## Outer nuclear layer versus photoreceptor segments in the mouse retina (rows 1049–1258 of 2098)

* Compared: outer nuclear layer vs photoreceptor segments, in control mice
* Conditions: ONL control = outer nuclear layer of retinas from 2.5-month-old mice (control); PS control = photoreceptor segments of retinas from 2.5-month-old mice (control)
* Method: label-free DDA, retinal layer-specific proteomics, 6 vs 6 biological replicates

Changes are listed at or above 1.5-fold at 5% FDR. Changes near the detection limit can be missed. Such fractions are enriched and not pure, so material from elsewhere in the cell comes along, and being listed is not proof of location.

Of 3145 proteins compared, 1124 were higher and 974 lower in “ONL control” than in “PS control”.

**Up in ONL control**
gene_name	protein_name	fold_change	same_direction_in
Oplah	5-oxoprolinase	4.6x	6/6
Septin5	Septin-5	4.6x	6/6
H4c1	Histone H4	4.5x	6/6
Ndrg2	Protein NDRG2	4.5x	6/6
Cnbp	CCHC-type zinc finger nucleic acid binding protein	4.5x	6/6
Cyb5a	Cytochrome b5	4.5x	6/6
Hnrnpa1	Heterogeneous nuclear ribonucleoprotein A1	4.5x	6/6
Macf1	Microtubule-actin cross-linking factor 1, isoforms 1/2/3/4	4.5x	6/6
Ttc33	Tetratricopeptide repeat protein 33	4.5x	6/6
Snrpd2	Small nuclear ribonucleoprotein Sm D2	4.5x	6/6
Plpp2	Phospholipid phosphatase 2	4.5x	6/6
Calb2	Calretinin	4.4x	6/6
Septin8	Septin-8	4.4x	6/6
Hdac1	Histone deacetylase 1	4.4x	6/6
Nfyc	Nuclear transcription factor Y subunit gamma	4.4x	6/6
Pak3	Serine/threonine-protein kinase PAK 3	4.4x	6/6
Hpf1	Histone PARylation factor 1	4.4x	6/6
Ddah1	N(G),N(G)-dimethylarginine dimethylaminohydrolase 1	4.4x	6/6
Tssc4	U5 small nuclear ribonucleoprotein TSSC4	4.4x	6/6
Taf9	Transcription initiation factor TFIID subunit 9	4.4x	6/6
Fiz1	Flt3-interacting zinc finger protein 1	4.4x	6/6
Gtf2i	General transcription factor II-I	4.4x	6/6
Abhd6	Monoacylglycerol lipase ABHD6	4.4x	6/6
Cdh4	Cadherin-4	4.4x	6/6
Hmg20a	High mobility group protein 20A	4.3x	6/6
Cdk9	Cyclin-dependent kinase 9	4.3x	6/6
Ddx17	Probable ATP-dependent RNA helicase DDX17	4.3x	6/6
Ttyh1	Protein tweety homolog 1	4.3x	6/6
Tppp3	Tubulin polymerization-promoting protein family member 3	4.3x	6/6
Nup98	Nuclear pore complex protein Nup98-Nup96	4.3x	6/6
Cdk19	Cyclin-dependent kinase 19	4.3x	6/6
Sfr1	Swi5-dependent recombination DNA repair protein 1 homolog	4.3x	6/6
Top2b	DNA topoisomerase 2-beta	4.3x	6/6
Actl6a	Actin-like protein 6A	4.3x	6/6
Mybbp1a	Myb-binding protein 1A	4.3x	6/6
Cxxc1	CXXC-type zinc finger protein 1	4.3x	6/6
Amer2	APC membrane recruitment protein 2	4.3x	6/6
Slc7a8	Large neutral amino acids transporter small subunit 2	4.2x	6/6
Fam98b	Protein FAM98B	4.2x	6/6
Pcyox1	Prenylcysteine oxidase 1	4.2x	6/6
Elavl1	ELAV-like protein 1	4.2x	6/6
Fbxo2	F-box only protein 2	4.2x	6/6
Palm	Paralemmin-1	4.2x	6/6
Ctnna2	Catenin alpha-2	4.2x	6/6
Dusp3	Dual specificity protein phosphatase 3	4.1x	6/6
Snrnp200	U5 small nuclear ribonucleoprotein 200 kDa helicase	4.1x	6/6
Rbm8a	RNA-binding protein 8A	4.1x	6/6
Acot11	Acyl-coenzyme A thioesterase 11	4.1x	6/6
Smc1a	Structural maintenance of chromosomes protein 1A	4.1x	6/6
Gtf2f2	General transcription factor IIF subunit 2	4.1x	6/6
Smu1	WD40 repeat-containing protein SMU1	4.1x	6/6
Asah1	Acid ceramidase	4.1x	6/6
Sub1	Activated RNA polymerase II transcriptional coactivator p15	4.1x	6/6
Neo1	Neogenin	4.1x	6/6
Wbp4	WW domain-binding protein 4	4.1x	6/6
Bpnt2	Golgi-resident adenosine 3',5'-bisphosphate 3'-phosphatase	4.1x	6/6
Cse1l	Exportin-2	4.1x	6/6
Srrm2	Serine/arginine repetitive matrix protein 2	4.1x	6/6
Pcnp	PEST proteolytic signal-containing nuclear protein	4.1x	6/6
U2af2	Splicing factor U2AF 65 kDa subunit	4x	6/6
Plpp3	Phospholipid phosphatase 3	4x	6/6
Cd9	CD9 antigen	4x	6/6
Znf638	Zinc finger protein 638	4x	6/6
Crmp1	Dihydropyrimidinase-related protein 1	4x	6/6
Snrpe	Small nuclear ribonucleoprotein E	4x	6/6
Dhx15	ATP-dependent RNA helicase DHX15	4x	6/6
Nup58	Nucleoporin p58/p45	3.9x	6/6
Rangap1	Ran GTPase-activating protein 1	3.9x	6/6
Flna	Filamin-A	3.9x	6/6
Snrpg	Small nuclear ribonucleoprotein G	3.9x	6/6
Sv2b	Synaptic vesicle glycoprotein 2B	3.9x	6/6
Cadm2	Cell adhesion molecule 2	3.9x	6/6
Sin3a	Paired amphipathic helix protein Sin3a	3.9x	6/6
Pigs	GPI-anchor transamidase component PIGS	3.9x	5/5
Phf8	Histone lysine demethylase PHF8	3.9x	6/6
Hnrnph1	Heterogeneous nuclear ribonucleoprotein H	3.9x	6/6
Skic8	Superkiller complex protein 8	3.9x	6/6
Tmcc2	Transmembrane and coiled-coil domains protein 2	3.9x	6/6
Eif4a3	Eukaryotic initiation factor 4A-III	3.9x	6/6
Psme3ip1	PSME3-interacting protein	3.9x	6/6
Flnb	Filamin-B	3.9x	5/5
Pgm2	Phosphopentomutase	3.9x	6/6
Dpysl5	Dihydropyrimidinase-related protein 5	3.9x	6/6
Cfdp1	Craniofacial development protein 1	3.9x	6/6
Golim4	Golgi integral membrane protein 4	3.8x	6/6
Sri	Sorcin	3.8x	6/6
Zfp91	E3 ubiquitin-protein ligase ZFP91	3.8x	6/6
Bmi1	Polycomb complex protein BMI-1	3.8x	6/6
Gar1	H/ACA ribonucleoprotein complex subunit 1	3.8x	6/6
Ranbp3	Ran-binding protein 3	3.8x	6/6
Ngfr	Tumor necrosis factor receptor superfamily member 16	3.8x	6/6
Fen1	Flap endonuclease 1	3.8x	6/6
Ncbp3	Nuclear cap-binding protein subunit 3	3.8x	6/6
Syngr1	Synaptogyrin-1	3.8x	6/6
Naga	Alpha-N-acetylgalactosaminidase	3.7x	6/6
Atp1b3	Sodium/potassium-transporting ATPase subunit beta-3	3.7x	6/6
Igf1r	Insulin-like growth factor 1 receptor	3.7x	6/6
Tapt1	Transmembrane anterior posterior transformation protein 1	3.7x	6/6
Crk	Adapter molecule crk	3.7x	6/6
Gnai2	Guanine nucleotide-binding protein G(i) subunit alpha-2	3.7x	6/6
Slc7a5	Large neutral amino acids transporter small subunit 1	3.7x	6/6
Tpp1	Tripeptidyl-peptidase 1	3.7x	6/6
Crabp1	Cellular retinoic acid-binding protein 1	3.7x	6/6
Cdh2	Cadherin-2	3.7x	6/6
Exosc2	Exosome complex component RRP4	3.7x	6/6

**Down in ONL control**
gene	description	fold_change	same_direction_in
Prkcz	Protein kinase C zeta type	3.1x	6/6
Gcn1	Stalled ribosome sensor GCN1	3.1x	6/6
Hsd17b8	(3R)-3-hydroxyacyl-CoA dehydrogenase	3.1x	6/6
Dynlrb1	Dynein light chain roadblock-type 1	3.1x	6/6
Rab24	Ras-related protein Rab-24	3.1x	6/6
Eif2b1	Translation initiation factor eIF2B subunit alpha	3.1x	6/6
Rps16	Small ribosomal subunit protein uS9	3.1x	6/6
Ttc21b	Tetratricopeptide repeat protein 21B	3x	6/6
Wdr35	WD repeat-containing protein 35	3x	6/6
Eif3k	Eukaryotic translation initiation factor 3 subunit K	3x	6/6
Elmod2	ELMO domain-containing protein 2	3x	6/6
Cox7a2l	Cytochrome c oxidase subunit 7A2-like, mitochondrial	3x	6/6
Suox	Sulfite oxidase, mitochondrial	3x	6/6
Tubgcp3	Gamma-tubulin complex component 3	3x	6/6
Eif4g3	Eukaryotic translation initiation factor 4 gamma 3	3x	6/6
Eif3e	Eukaryotic translation initiation factor 3 subunit E	3x	6/6
Tamm41	Phosphatidate cytidylyltransferase, mitochondrial	3x	6/6
Acox1	Peroxisomal acyl-coenzyme A oxidase 1	3x	6/6
Rp1l1	Retinitis pigmentosa 1-like 1 protein	3x	6/6
Cyb5b	Cytochrome b5 type B	3x	6/6
Optn	Optineurin	3x	6/6
Prdx3	Thioredoxin-dependent peroxide reductase, mitochondrial	3x	6/6
Arpc3	Actin-related protein 2/3 complex subunit 3	2.9x	4/5
Prrc2c	Protein PRRC2C	2.9x	6/6
Hpcal1	Hippocalcin-like protein 1	2.9x	6/6
Hspa9	Stress-70 protein, mitochondrial	2.9x	6/6
Sec22a	Vesicle-trafficking protein SEC22a	2.9x	4/5
Arhgef2	Rho guanine nucleotide exchange factor 2	2.9x	6/6
Srpk2	SRSF protein kinase 2	2.9x	6/6
Bola1	BolA-like protein 1	2.8x	5/5
Tmem30a	Cell cycle control protein 50A	2.8x	6/6
Dhrs7b	Dehydrogenase/reductase SDR family member 7B	2.8x	6/6
Eif2b4	Translation initiation factor eIF2B subunit delta	2.8x	6/6
Camk1d	Calcium/calmodulin-dependent protein kinase type 1D	2.8x	6/6
Reep6	Receptor expression-enhancing protein 6	2.8x	6/6
Lsm12	Protein LSM12	2.8x	6/6
Mindy1	Ubiquitin carboxyl-terminal hydrolase MINDY-1	2.8x	6/6
Larp4	La-related protein 4	2.8x	4/4
Rpl12	Large ribosomal subunit protein uL11	2.8x	6/6
Spg7	Mitochondrial inner membrane m-AAA protease component paraplegin	2.8x	2/2
Rps5	Small ribosomal subunit protein uS7	2.8x	6/6
Eif2b5	Translation initiation factor eIF2B subunit epsilon	2.8x	6/6
Cnot3	CCR4-NOT transcription complex subunit 3	2.8x	6/6
Anxa2	Annexin A2	2.8x	5/5
Hook1	Protein Hook homolog 1	2.8x	6/6
Ccdc124	Coiled-coil domain-containing protein 124	2.8x	6/6
Rs1	Retinoschisin	2.8x	6/6
Tpp2	Tripeptidyl-peptidase 2	2.8x	6/6
Ppip5k1	Inositol hexakisphosphate and diphosphoinositol-pentakisphosphate kinase 1	2.8x	6/6
Mrps9	Small ribosomal subunit protein uS9m	2.8x	6/6
Farsa	Phenylalanine--tRNA ligase alpha subunit	2.7x	6/6
Nipsnap1	Protein NipSnap homolog 1	2.7x	6/6
Rps12	Small ribosomal subunit protein eS12	2.7x	6/6
Lrit2	Leucine-rich repeat, immunoglobulin-like domain and transmembrane domain-containing protein 2	2.7x	6/6
Copz1	Coatomer subunit zeta-1	2.7x	6/6
Hk1	Hexokinase-1	2.7x	6/6
Nmt1	Glycylpeptide N-tetradecanoyltransferase 1	2.7x	6/6
Hkdc1	Hexokinase HKDC1	2.7x	6/6
Rps21	Small ribosomal subunit protein eS21	2.6x	6/6
Txndc12	Thioredoxin domain-containing protein 12	2.6x	6/6
Nphp4	Nephrocystin-4	2.6x	6/6
Napa	Alpha-soluble NSF attachment protein	2.6x	6/6
Ubap2l	Ubiquitin-associated protein 2-like	2.6x	6/6
Stx1b	Syntaxin-1B	2.6x	5/6
Dync1li1	Cytoplasmic dynein 1 light intermediate chain 1	2.6x	6/6
Nvl	Nuclear valosin-containing protein-like	2.6x	6/6
Abhd16a	Phosphatidylserine lipase ABHD16A	2.6x	6/6
Mlf2	Myeloid leukemia factor 2	2.6x	6/6
Rhpn1	Rhophilin-1	2.6x	5/5
Dbr1	Lariat debranching enzyme	2.6x	6/6
Mtor	Serine/threonine-protein kinase mTOR	2.6x	6/6
Ubp1	Upstream-binding protein 1	2.6x	5/5
Cnot10	CCR4-NOT transcription complex subunit 10	2.6x	4/4
Ulk3	Serine/threonine-protein kinase ULK3	2.6x	6/6
Larp1	La-related protein 1	2.6x	6/6
Slc25a20	Mitochondrial carnitine/acylcarnitine carrier protein	2.6x	6/6
Eci2	Enoyl-CoA delta isomerase 2	2.6x	6/6
Aqp1	Aquaporin-1	2.6x	6/6
Fundc2	FUN14 domain-containing protein 2	2.6x	6/6
Atpaf1	ATP synthase mitochondrial F1 complex assembly factor 1	2.5x	6/6
Rabgef1	Rab5 GDP/GTP exchange factor	2.5x	4/4
Atp1a3	Sodium/potassium-transporting ATPase subunit alpha-3	2.5x	6/6
Tomm20	Mitochondrial import receptor subunit TOM20 homolog	2.5x	2/2
Pfdn2	Prefoldin subunit 2	2.5x	6/6
Btf3l4	Transcription factor BTF3 homolog 4	2.5x	6/6
Gapvd1	GTPase-activating protein and VPS9 domain-containing protein 1	2.5x	6/6
Nufip2	FMR1-interacting protein NUFIP2	2.5x	6/6
Sdha	Succinate dehydrogenase [ubiquinone] flavoprotein subunit, mitochondrial	2.5x	6/6
Itgav	Integrin alpha-V	2.5x	6/6
FAM120A	Constitutive coactivator of PPAR-gamma-like protein 1	2.5x	6/6
Pym1	Partner of Y14 and mago	2.5x	6/6
Hdlbp	Vigilin	2.5x	6/6
Ezr	Ezrin	2.5x	6/6
Rps10	Small ribosomal subunit protein eS10	2.5x	6/6
Eif3d	Eukaryotic translation initiation factor 3 subunit D	2.5x	6/6
Itgb8	Integrin beta-8	2.5x	2/2
Mrpl4	Large ribosomal subunit protein uL4m	2.5x	4/4
Trappc2l	Trafficking protein particle complex subunit 2-like protein	2.5x	6/6
Arb2a	Cotranscriptional regulator ARB2A	2.4x	6/6
Eif2a	Eukaryotic translation initiation factor 2A	2.4x	6/6
Psma5	Proteasome subunit alpha type-5	2.4x	6/6
Rps2	Small ribosomal subunit protein uS5	2.4x	6/6
Rps13	Small ribosomal subunit protein uS15	2.4x	6/6
Actr10	Actin-related protein 10	2.4x	6/6
Naxd	ATP-dependent (S)-NAD(P)H-hydrate dehydratase	2.4x	6/6